Title: Methionine aminopeptidase (Os04g0610500), Oryza sativa

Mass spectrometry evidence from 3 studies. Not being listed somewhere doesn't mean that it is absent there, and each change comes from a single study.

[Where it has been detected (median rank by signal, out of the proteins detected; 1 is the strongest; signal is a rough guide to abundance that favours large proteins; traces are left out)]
* shoot  rank 2600 of 4300 (1 study)
* shoot (Oryza sativa with Rhizoctonia solani)  rank 2800 of 4300 (1 study)
* leaf  rank 3600 of 6800 (2 studies, 2500 to 4700)